== Sus scrofa A0A480WQB6, Proteasome subunit beta ==

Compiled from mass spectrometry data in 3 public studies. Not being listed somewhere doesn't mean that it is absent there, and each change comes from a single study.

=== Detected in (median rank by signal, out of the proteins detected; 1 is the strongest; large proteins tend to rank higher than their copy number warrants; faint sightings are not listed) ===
• sperm  rank 370 of 1300 (1 study)
• pituitary gland  rank 1000 of 6400 (1 study)
• oocytes  rank 640 of 1700 (1 study)